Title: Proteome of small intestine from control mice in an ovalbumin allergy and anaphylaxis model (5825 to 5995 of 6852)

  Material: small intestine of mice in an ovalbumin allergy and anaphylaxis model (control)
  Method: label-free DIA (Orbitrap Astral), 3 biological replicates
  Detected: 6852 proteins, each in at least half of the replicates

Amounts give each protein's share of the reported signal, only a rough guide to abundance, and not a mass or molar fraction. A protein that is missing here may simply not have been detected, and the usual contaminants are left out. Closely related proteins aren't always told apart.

{"rank": 5825, "symbol": "Acbd6", "protein": "Acyl-CoA-binding domain-containing protein 6", "abundance (ppm)": 11, "seen in": "3/3"}
{"rank": 5826, "symbol": "Slc5a12", "protein": "Sodium-coupled monocarboxylate transporter 2", "abundance (ppm)": 11, "seen in": "3/3"}
{"rank": 5827, "symbol": "Lrp10", "protein": "Low-density lipoprotein receptor-related protein 10", "abundance (ppm)": 11, "seen in": "3/3"}
{"rank": 5828, "symbol": "Helb", "protein": "DNA helicase B", "abundance (ppm)": 11, "seen in": "3/3"}
{"rank": 5829, "symbol": "Cep55", "protein": "Centrosomal protein of 55 kDa", "abundance (ppm)": 11, "seen in": "3/3"}
{"rank": 5830, "symbol": "Gpc1", "protein": "Glypican-1", "abundance (ppm)": 11, "seen in": "3/3"}
{"rank": 5831, "symbol": "Peak1", "protein": "Inactive tyrosine-protein kinase PEAK1", "abundance (ppm)": 11, "seen in": "3/3"}
{"rank": 5832, "symbol": "Rrp7a", "protein": "Ribosomal RNA-processing protein 7 homolog A", "abundance (ppm)": 11, "seen in": "3/3"}
{"rank": 5833, "symbol": "Tmf1", "protein": "TATA element modulatory factor", "abundance (ppm)": 11, "seen in": "3/3"}
{"rank": 5834, "symbol": "Tarbp2", "protein": "RISC-loading complex subunit TARBP2", "abundance (ppm)": 11, "seen in": "3/3"}
{"rank": 5835, "symbol": "Cryzl2", "protein": "Quinone oxidoreductase-like protein 2", "abundance (ppm)": 11, "seen in": "3/3"}
{"rank": 5836, "symbol": "Isg20", "protein": "Interferon-stimulated gene 20 kDa protein", "abundance (ppm)": 11, "seen in": "3/3"}
{"rank": 5837, "symbol": "Gulp1", "protein": "PTB domain-containing engulfment adapter protein 1", "abundance (ppm)": 11, "seen in": "3/3"}
{"rank": 5838, "symbol": "Znrd2", "protein": "Protein ZNRD2", "abundance (ppm)": 11, "seen in": "3/3"}
{"rank": 5839, "symbol": "Parvg", "protein": "Gamma-parvin", "abundance (ppm)": 11, "seen in": "3/3"}
{"rank": 5840, "symbol": "Ap4b1", "protein": "AP-4 complex subunit beta-1", "abundance (ppm)": 11, "seen in": "3/3"}
{"rank": 5841, "symbol": "Patl1", "protein": "Protein PAT1 homolog 1", "abundance (ppm)": 11, "seen in": "2/3"}
{"rank": 5842, "symbol": "Nags", "protein": "N-acetylglutamate synthase, mitochondrial", "abundance (ppm)": 11, "seen in": "3/3"}
{"rank": 5843, "symbol": "Pcif1", "protein": "mRNA (2'-O-methyladenosine-N(6)-)-methyltransferase", "abundance (ppm)": 11, "seen in": "3/3"}
{"rank": 5844, "symbol": "Tsen34", "protein": "tRNA-splicing endonuclease subunit Sen34", "abundance (ppm)": 11, "seen in": "3/3"}
{"rank": 5845, "symbol": "Nrf1", "protein": "Nuclear respiratory factor 1", "abundance (ppm)": 11, "seen in": "3/3"}
{"rank": 5846, "symbol": "Slc12a9", "protein": "Solute carrier family 12 member 9", "abundance (ppm)": 11, "seen in": "3/3"}
{"rank": 5847, "symbol": "Plekhm1", "protein": "Pleckstrin homology domain-containing family M member 1", "abundance (ppm)": 11, "seen in": "2/3"}
{"rank": 5848, "symbol": "Parp10", "protein": "Protein mono-ADP-ribosyltransferase PARP10", "abundance (ppm)": 11, "seen in": "3/3"}
{"rank": 5849, "symbol": "Gpx8", "protein": "Probable glutathione peroxidase 8", "abundance (ppm)": 11, "seen in": "3/3"}
{"rank": 5850, "symbol": "Tent4b", "protein": "Terminal nucleotidyltransferase 4B", "abundance (ppm)": 11, "seen in": "3/3"}
{"rank": 5851, "symbol": "Ccl9", "protein": "C-C motif chemokine 9", "abundance (ppm)": 11, "seen in": "2/3"}
{"rank": 5852, "symbol": "Eml3", "protein": "Echinoderm microtubule-associated protein-like 3", "abundance (ppm)": 11, "seen in": "3/3"}
{"rank": 5853, "symbol": "Lpin2", "protein": "Phosphatidate phosphatase LPIN2", "abundance (ppm)": 11, "seen in": "3/3"}
{"rank": 5854, "symbol": "Cdx2", "protein": "Homeobox protein CDX-2", "abundance (ppm)": 11, "seen in": "3/3"}
{"rank": 5855, "symbol": "Dus2", "protein": "tRNA-dihydrouridine(20) synthase [NAD(P)+]-like", "abundance (ppm)": 11, "seen in": "3/3"}
{"rank": 5856, "symbol": "Hikeshi", "protein": "Protein Hikeshi", "abundance (ppm)": 11, "seen in": "3/3"}
{"rank": 5857, "symbol": "Tcea3", "protein": "Transcription elongation factor A protein 3", "abundance (ppm)": 11, "seen in": "3/3"}
{"rank": 5858, "symbol": "Hps5", "protein": "BLOC-2 complex member HPS5", "abundance (ppm)": 11, "seen in": "3/3"}
{"rank": 5859, "symbol": "Prmt7", "protein": "Protein arginine N-methyltransferase 7", "abundance (ppm)": 11, "seen in": "3/3"}
{"rank": 5860, "symbol": "Gmeb2", "protein": "Glucocorticoid modulatory element-binding protein 2", "abundance (ppm)": 11, "seen in": "3/3"}
{"rank": 5861, "symbol": "Vhl", "protein": "von Hippel-Lindau disease tumor suppressor", "abundance (ppm)": 11, "seen in": "3/3"}
{"rank": 5862, "symbol": "Ubap2l", "protein": "Ubiquitin-associated protein 2-like", "abundance (ppm)": 11, "seen in": "3/3"}
{"rank": 5863, "symbol": "Paqr4", "protein": "Progestin and adipoQ receptor family member 4", "abundance (ppm)": 11, "seen in": "3/3"}
{"rank": 5864, "symbol": "Dnajc25", "protein": "DnaJ homolog subfamily C member 25", "abundance (ppm)": 11, "seen in": "3/3"}
{"rank": 5865, "symbol": "Zdhhc20", "protein": "Palmitoyltransferase ZDHHC20", "abundance (ppm)": 11, "seen in": "3/3"}
{"rank": 5866, "symbol": "Znf638", "protein": "Zinc finger protein 638", "abundance (ppm)": 11, "seen in": "3/3"}
{"rank": 5867, "symbol": "Fhl3", "protein": "Four and a half LIM domains protein 3", "abundance (ppm)": 10, "seen in": "3/3"}
{"rank": 5868, "symbol": "Bet1", "protein": "BET1 homolog", "abundance (ppm)": 10, "seen in": "3/3"}
{"rank": 5869, "symbol": "Ghdc", "protein": "GH3 domain-containing protein", "abundance (ppm)": 10, "seen in": "2/3"}
{"rank": 5870, "symbol": "Pip4p2", "protein": "Type 2 phosphatidylinositol 4,5-bisphosphate 4-phosphatase", "abundance (ppm)": 10, "seen in": "2/3"}
{"rank": 5871, "symbol": "Gtf2h4", "protein": "General transcription factor IIH subunit 4", "abundance (ppm)": 10, "seen in": "3/3"}
{"rank": 5872, "symbol": "Plpp6", "protein": "Polyisoprenoid diphosphate/phosphate phosphohydrolase PLPP6", "abundance (ppm)": 10, "seen in": "3/3"}
{"rank": 5873, "symbol": "Pptc7", "protein": "Protein phosphatase PTC7 homolog", "abundance (ppm)": 10, "seen in": "3/3"}
{"rank": 5874, "symbol": "Urb1", "protein": "Nucleolar pre-ribosomal-associated protein 1", "abundance (ppm)": 10, "seen in": "3/3"}
{"rank": 5875, "symbol": "Cdh11", "protein": "Cadherin-11", "abundance (ppm)": 10, "seen in": "3/3"}
{"rank": 5876, "symbol": "Golm2", "protein": "Protein GOLM2", "abundance (ppm)": 10, "seen in": "3/3"}
{"rank": 5877, "symbol": "Fbln2", "protein": "Fibulin-2", "abundance (ppm)": 10, "seen in": "3/3"}
{"rank": 5878, "symbol": "Fbxo3", "protein": "F-box only protein 3", "abundance (ppm)": 10, "seen in": "3/3"}
{"rank": 5879, "symbol": "Nfx1", "protein": "Transcriptional repressor NF-X1", "abundance (ppm)": 10, "seen in": "3/3"}
{"rank": 5880, "symbol": "Myzap", "protein": "Myocardial zonula adherens protein", "abundance (ppm)": 10, "seen in": "3/3"}
{"rank": 5881, "symbol": "Tsc22d4", "protein": "TSC22 domain family protein 4", "abundance (ppm)": 10, "seen in": "2/3"}
{"rank": 5882, "symbol": "Txlng", "protein": "Gamma-taxilin", "abundance (ppm)": 10, "seen in": "3/3"}
{"rank": 5883, "symbol": "Mcm3ap", "protein": "Germinal-center associated nuclear protein", "abundance (ppm)": 10, "seen in": "3/3"}
{"rank": 5884, "symbol": "Samd4b", "protein": "Protein Smaug homolog 2", "abundance (ppm)": 10, "seen in": "3/3"}
{"rank": 5885, "symbol": "Ccnk", "protein": "Cyclin-K", "abundance (ppm)": 10, "seen in": "3/3"}
{"rank": 5886, "symbol": "Pkp1", "protein": "Plakophilin-1", "abundance (ppm)": 10, "seen in": "3/3"}
{"rank": 5887, "symbol": "Arhgap31", "protein": "Rho GTPase-activating protein 31", "abundance (ppm)": 10, "seen in": "3/3"}
{"rank": 5888, "symbol": "Fbxl20", "protein": "F-box/LRR-repeat protein 20", "abundance (ppm)": 10, "seen in": "3/3"}
{"rank": 5889, "symbol": "Tstd3", "protein": "Thiosulfate sulfurtransferase/rhodanese-like domain-containing protein 3", "abundance (ppm)": 10, "seen in": "3/3"}
{"rank": 5890, "symbol": "Ephb3", "protein": "Ephrin type-B receptor 3", "abundance (ppm)": 10, "seen in": "3/3"}
{"rank": 5891, "symbol": "Elmo2", "protein": "Engulfment and cell motility protein 2", "abundance (ppm)": 10, "seen in": "3/3"}
{"rank": 5892, "symbol": "Slc1a1", "protein": "Excitatory amino acid transporter 3", "abundance (ppm)": 10, "seen in": "3/3"}
{"rank": 5893, "symbol": "Tmem59", "protein": "Transmembrane protein 59", "abundance (ppm)": 10, "seen in": "3/3"}
{"rank": 5894, "symbol": "Aars2", "protein": "Alanine--tRNA ligase, mitochondrial", "abundance (ppm)": 10, "seen in": "3/3"}
{"rank": 5895, "symbol": "Hsd3b3", "protein": "3 beta-hydroxysteroid dehydrogenase/Delta 5-->4-isomerase type 3", "abundance (ppm)": 10, "seen in": "3/3"}
{"rank": 5896, "symbol": "Eogt", "protein": "EGF domain-specific O-linked N-acetylglucosamine transferase", "abundance (ppm)": 10, "seen in": "3/3"}
{"rank": 5897, "symbol": "Iyd", "protein": "Iodotyrosine deiodinase 1", "abundance (ppm)": 10, "seen in": "3/3"}
{"rank": 5898, "symbol": "Dhrs13", "protein": "Dehydrogenase/reductase SDR family member 13", "abundance (ppm)": 10, "seen in": "3/3"}
{"rank": 5899, "symbol": "Adss1", "protein": "Adenylosuccinate synthetase isozyme 1", "abundance (ppm)": 10, "seen in": "3/3"}
{"rank": 5900, "symbol": "Serpina3n", "protein": "Serine protease inhibitor A3N", "abundance (ppm)": 10, "seen in": "3/3"}
{"rank": 5901, "symbol": "Ifrd2", "protein": "Interferon-related developmental regulator 2", "abundance (ppm)": 10, "seen in": "3/3"}
{"rank": 5902, "symbol": "Vps41", "protein": "Vacuolar protein sorting-associated protein 41 homolog", "abundance (ppm)": 10, "seen in": "3/3"}
{"rank": 5903, "symbol": "Rprd2", "protein": "Regulation of nuclear pre-mRNA domain-containing protein 2", "abundance (ppm)": 10, "seen in": "3/3"}
{"rank": 5904, "symbol": "Snrk", "protein": "SNF-related serine/threonine-protein kinase", "abundance (ppm)": 10, "seen in": "3/3"}
{"rank": 5905, "symbol": "Pogz", "protein": "Pogo transposable element with ZNF domain", "abundance (ppm)": 10, "seen in": "3/3"}
{"rank": 5906, "symbol": "Inpp5j", "protein": "Phosphatidylinositol 4,5-bisphosphate 5-phosphatase A", "abundance (ppm)": 10, "seen in": "3/3"}
{"rank": 5907, "symbol": "Tefm", "protein": "Transcription elongation factor, mitochondrial", "abundance (ppm)": 10, "seen in": "3/3"}
{"rank": 5908, "symbol": "Adhfe1", "protein": "Hydroxyacid-oxoacid transhydrogenase, mitochondrial", "abundance (ppm)": 10, "seen in": "3/3"}
{"rank": 5909, "symbol": "Ror2", "protein": "Tyrosine-protein kinase transmembrane receptor ROR2", "abundance (ppm)": 10, "seen in": "3/3"}
{"rank": 5910, "symbol": "Lamtor1", "protein": "Ragulator complex protein LAMTOR1", "abundance (ppm)": 10, "seen in": "3/3"}
{"rank": 5911, "symbol": "Mlh1", "protein": "DNA mismatch repair protein Mlh1", "abundance (ppm)": 10, "seen in": "3/3"}
{"rank": 5912, "symbol": "Reep4", "protein": "Receptor expression-enhancing protein 4", "abundance (ppm)": 10, "seen in": "3/3"}
{"rank": 5913, "symbol": "Aatf", "protein": "Protein AATF", "abundance (ppm)": 10, "seen in": "3/3"}
{"rank": 5914, "symbol": "Ciao2a", "protein": "Cytosolic iron-sulfur assembly component 2A", "abundance (ppm)": 10, "seen in": "3/3"}
{"rank": 5915, "symbol": "Uck2", "protein": "Uridine-cytidine kinase 2", "abundance (ppm)": 10, "seen in": "2/3"}
{"rank": 5916, "symbol": "Mgat4b", "protein": "Alpha-1,3-mannosyl-glycoprotein 4-beta-N-acetylglucosaminyltransferase B", "abundance (ppm)": 10, "seen in": "2/3"}
{"rank": 5917, "symbol": "Kif15", "protein": "Kinesin-like protein KIF15", "abundance (ppm)": 10, "seen in": "3/3"}
{"rank": 5918, "symbol": "Cdc42bpa", "protein": "Serine/threonine-protein kinase MRCK alpha", "abundance (ppm)": 10, "seen in": "3/3"}
{"rank": 5919, "symbol": "Shroom2", "protein": "Protein Shroom2", "abundance (ppm)": 10, "seen in": "2/3"}
{"rank": 5920, "symbol": "Ypel5", "protein": "Protein yippee-like 5", "abundance (ppm)": 10, "seen in": "3/3"}
{"rank": 5921, "symbol": "Ap5b1", "protein": "AP-5 complex subunit beta-1", "abundance (ppm)": 10, "seen in": "3/3"}
{"rank": 5922, "symbol": "Tmc5", "protein": "Transmembrane channel-like protein 5", "abundance (ppm)": 10, "seen in": "2/3"}
{"rank": 5923, "symbol": "Rab12", "protein": "Ras-related protein Rab-12", "abundance (ppm)": 10, "seen in": "3/3"}
{"rank": 5924, "symbol": "Pus7l", "protein": "Pseudouridylate synthase PUS7L", "abundance (ppm)": 10, "seen in": "3/3"}
{"rank": 5925, "symbol": "Tnip1", "protein": "TNFAIP3-interacting protein 1", "abundance (ppm)": 10, "seen in": "3/3"}
{"rank": 5926, "symbol": "Usp3", "protein": "Ubiquitin carboxyl-terminal hydrolase 3", "abundance (ppm)": 10, "seen in": "3/3"}
{"rank": 5927, "symbol": "Abcc10", "protein": "ATP-binding cassette sub-family C member 10", "abundance (ppm)": 10, "seen in": "3/3"}
{"rank": 5928, "symbol": "Msto1", "protein": "Protein misato homolog 1", "abundance (ppm)": 10, "seen in": "3/3"}
{"rank": 5929, "symbol": "Riox1", "protein": "Ribosomal oxygenase 1", "abundance (ppm)": 10, "seen in": "3/3"}
{"rank": 5930, "symbol": "Tmem106a", "protein": "Transmembrane protein 106A", "abundance (ppm)": 10, "seen in": "2/3"}
{"rank": 5931, "symbol": "Pard3", "protein": "Partitioning defective 3 homolog", "abundance (ppm)": 10, "seen in": "3/3"}
{"rank": 5932, "symbol": "Fgfr1op2", "protein": "FGFR1 oncogene partner 2 homolog", "abundance (ppm)": 10, "seen in": "3/3"}
{"rank": 5933, "symbol": "Gfod2", "protein": "Glucose-fructose oxidoreductase domain-containing protein 2", "abundance (ppm)": 10, "seen in": "2/3"}
{"rank": 5934, "symbol": "Trpm3", "protein": "Transient receptor potential cation channel subfamily M member 3", "abundance (ppm)": 10, "seen in": "2/3"}
{"rank": 5935, "symbol": "Akt2", "protein": "RAC-beta serine/threonine-protein kinase", "abundance (ppm)": 10, "seen in": "3/3"}
{"rank": 5936, "symbol": "Sh3yl1", "protein": "SH3 domain-containing YSC84-like protein 1", "abundance (ppm)": 10, "seen in": "3/3"}
{"rank": 5937, "symbol": "Itprid2", "protein": "Protein ITPRID2", "abundance (ppm)": 10, "seen in": "3/3"}
{"rank": 5938, "symbol": "Themis3", "protein": "Protein THEMIS3", "abundance (ppm)": 10, "seen in": "3/3"}
{"rank": 5939, "symbol": "Smarcal1", "protein": "SWI/SNF-related matrix-associated actin-dependent regulator of chromatin subfamily A-like protein 1", "abundance (ppm)": 10, "seen in": "3/3"}
{"rank": 5940, "symbol": "Rab3a", "protein": "Ras-related protein Rab-3A", "abundance (ppm)": 10, "seen in": "3/3"}
{"rank": 5941, "symbol": "Dxo", "protein": "Decapping and exoribonuclease protein", "abundance (ppm)": 9.9, "seen in": "3/3"}
{"rank": 5942, "symbol": "Nrbp2", "protein": "Nuclear receptor-binding protein 2", "abundance (ppm)": 9.9, "seen in": "2/3"}
{"rank": 5943, "symbol": "Q9D7E4", "protein": "UPF0449 protein C19orf25 homolog", "abundance (ppm)": 9.9, "seen in": "3/3"}
{"rank": 5944, "symbol": "Casp2", "protein": "Caspase-2", "abundance (ppm)": 9.9, "seen in": "3/3"}
{"rank": 5945, "symbol": "Rogdi", "protein": "Protein rogdi homolog", "abundance (ppm)": 9.9, "seen in": "3/3"}
{"rank": 5946, "symbol": "Jakmip1", "protein": "Janus kinase and microtubule-interacting protein 1", "abundance (ppm)": 9.9, "seen in": "3/3"}
{"rank": 5947, "symbol": "Pex3", "protein": "Peroxisomal biogenesis factor 3", "abundance (ppm)": 9.9, "seen in": "3/3"}
{"rank": 5948, "symbol": "Plekhg6", "protein": "Pleckstrin homology domain-containing family G member 6", "abundance (ppm)": 9.9, "seen in": "3/3"}
{"rank": 5949, "symbol": "Rnf14", "protein": "E3 ubiquitin-protein ligase RNF14", "abundance (ppm)": 9.9, "seen in": "3/3"}
{"rank": 5950, "symbol": "Uqcc5", "protein": "Ubiquinol-cytochrome c reductase complex assembly factor 5", "abundance (ppm)": 9.9, "seen in": "3/3"}
{"rank": 5951, "symbol": "R3hcc1", "protein": "R3H and coiled-coil domain-containing protein 1", "abundance (ppm)": 9.8, "seen in": "2/3"}
{"rank": 5952, "symbol": "Polr1b", "protein": "DNA-directed RNA polymerase I subunit RPA2", "abundance (ppm)": 9.8, "seen in": "3/3"}
{"rank": 5953, "symbol": "Bcas1", "protein": "Breast carcinoma-amplified sequence 1 homolog", "abundance (ppm)": 9.8, "seen in": "2/3"}
{"rank": 5954, "symbol": "Arhgap29", "protein": "Rho GTPase-activating protein 29", "abundance (ppm)": 9.8, "seen in": "3/3"}
{"rank": 5955, "symbol": "Ipo13", "protein": "Importin-13", "abundance (ppm)": 9.8, "seen in": "3/3"}
{"rank": 5956, "symbol": "Cyp39a1", "protein": "24-hydroxycholesterol 7-alpha-hydroxylase", "abundance (ppm)": 9.8, "seen in": "3/3"}
{"rank": 5957, "symbol": "Antkmt", "protein": "Adenine nucleotide translocase lysine N-methyltransferase", "abundance (ppm)": 9.8, "seen in": "3/3"}
{"rank": 5958, "symbol": "Fbxw11", "protein": "F-box/WD repeat-containing protein 11", "abundance (ppm)": 9.8, "seen in": "3/3"}
{"rank": 5959, "symbol": "Irf2bp1", "protein": "Interferon regulatory factor 2-binding protein 1", "abundance (ppm)": 9.8, "seen in": "3/3"}
{"rank": 5960, "symbol": "Alg3", "protein": "Dol-P-Man:Man(5)GlcNAc(2)-PP-Dol alpha-1,3-mannosyltransferase", "abundance (ppm)": 9.8, "seen in": "3/3"}
{"rank": 5961, "symbol": "Dmac2", "protein": "Distal membrane-arm assembly complex protein 2", "abundance (ppm)": 9.7, "seen in": "3/3"}
{"rank": 5962, "symbol": "Wdr24", "protein": "GATOR2 complex protein WDR24", "abundance (ppm)": 9.7, "seen in": "3/3"}
{"rank": 5963, "symbol": "Ctnna3", "protein": "Catenin alpha-3", "abundance (ppm)": 9.7, "seen in": "2/3"}
{"rank": 5964, "symbol": "RO60", "protein": "RNA-binding protein Ro60", "abundance (ppm)": 9.7, "seen in": "3/3"}
{"rank": 5965, "symbol": "Yeats4", "protein": "YEATS domain-containing protein 4", "abundance (ppm)": 9.7, "seen in": "3/3"}
{"rank": 5966, "symbol": "Nat8f5", "protein": "Probable N-acetyltransferase family 8 member 5", "abundance (ppm)": 9.7, "seen in": "3/3"}
{"rank": 5967, "symbol": "Rasip1", "protein": "Ras-interacting protein 1", "abundance (ppm)": 9.7, "seen in": "3/3"}
{"rank": 5968, "symbol": "Ikbke", "protein": "Inhibitor of nuclear factor kappa-B kinase subunit epsilon", "abundance (ppm)": 9.7, "seen in": "3/3"}
{"rank": 5969, "symbol": "Mgrn1", "protein": "E3 ubiquitin-protein ligase MGRN1", "abundance (ppm)": 9.7, "seen in": "3/3"}
{"rank": 5970, "symbol": "Ubxn7", "protein": "UBX domain-containing protein 7", "abundance (ppm)": 9.7, "seen in": "3/3"}
{"rank": 5971, "symbol": "Ddt", "protein": "D-dopachrome decarboxylase", "abundance (ppm)": 9.7, "seen in": "3/3"}
{"rank": 5972, "symbol": "Fig4", "protein": "Polyphosphoinositide phosphatase", "abundance (ppm)": 9.7, "seen in": "2/3"}
{"rank": 5973, "symbol": "Ppp1r37", "protein": "Protein phosphatase 1 regulatory subunit 37", "abundance (ppm)": 9.7, "seen in": "3/3"}
{"rank": 5974, "symbol": "Lrrk2", "protein": "Leucine-rich repeat serine/threonine-protein kinase 2", "abundance (ppm)": 9.6, "seen in": "2/3"}
{"rank": 5975, "symbol": "P01747", "protein": "Ig heavy chain V region 36-65", "abundance (ppm)": 9.6, "seen in": "3/3"}
{"rank": 5976, "symbol": "Slc25a40", "protein": "Mitochondrial glutathione transporter SLC25A40", "abundance (ppm)": 9.6, "seen in": "3/3"}
{"rank": 5977, "symbol": "Terf2", "protein": "Telomeric repeat-binding factor 2", "abundance (ppm)": 9.6, "seen in": "3/3"}
{"rank": 5978, "symbol": "Malt1", "protein": "Mucosa-associated lymphoid tissue lymphoma translocation protein 1 homolog", "abundance (ppm)": 9.6, "seen in": "3/3"}
{"rank": 5979, "symbol": "Dnaaf5", "protein": "Dynein axonemal assembly factor 5", "abundance (ppm)": 9.6, "seen in": "3/3"}
{"rank": 5980, "symbol": "Kynu", "protein": "Kynureninase", "abundance (ppm)": 9.6, "seen in": "3/3"}
{"rank": 5981, "symbol": "Q5EBG8", "protein": "Uncharacterized protein C1orf50 homolog", "abundance (ppm)": 9.6, "seen in": "3/3"}
{"rank": 5982, "symbol": "Mospd1", "protein": "Motile sperm domain-containing protein 1", "abundance (ppm)": 9.6, "seen in": "3/3"}
{"rank": 5983, "symbol": "Rtn2", "protein": "Reticulon-2", "abundance (ppm)": 9.6, "seen in": "3/3"}
{"rank": 5984, "symbol": "Spon1", "protein": "Spondin-1", "abundance (ppm)": 9.6, "seen in": "3/3"}
{"rank": 5985, "symbol": "Sbf2", "protein": "Myotubularin-related protein 13", "abundance (ppm)": 9.6, "seen in": "3/3"}
{"rank": 5986, "symbol": "Tmem168", "protein": "Transmembrane protein 168", "abundance (ppm)": 9.6, "seen in": "3/3"}
{"rank": 5987, "symbol": "Rwdd2b", "protein": "RWD domain-containing protein 2B", "abundance (ppm)": 9.5, "seen in": "3/3"}
{"rank": 5988, "symbol": "Epha1", "protein": "Ephrin type-A receptor 1", "abundance (ppm)": 9.5, "seen in": "2/3"}
{"rank": 5989, "symbol": "Adcy9", "protein": "Adenylate cyclase type 9", "abundance (ppm)": 9.5, "seen in": "3/3"}
{"rank": 5990, "symbol": "Mgme1", "protein": "Mitochondrial genome maintenance exonuclease 1", "abundance (ppm)": 9.5, "seen in": "3/3"}
{"rank": 5991, "symbol": "Scamp4", "protein": "Secretory carrier-associated membrane protein 4", "abundance (ppm)": 9.5, "seen in": "3/3"}
{"rank": 5992, "symbol": "Rgl2", "protein": "Ral guanine nucleotide dissociation stimulator-like 2", "abundance (ppm)": 9.5, "seen in": "3/3"}
{"rank": 5993, "symbol": "Aven", "protein": "Cell death regulator Aven", "abundance (ppm)": 9.5, "seen in": "3/3"}
{"rank": 5994, "symbol": "Akap8l", "protein": "A-kinase anchor protein 8-like", "abundance (ppm)": 9.5, "seen in": "3/3"}
{"rank": 5995, "symbol": "Noxa1", "protein": "NADPH oxidase activator 1", "abundance (ppm)": 9.5, "seen in": "3/3"}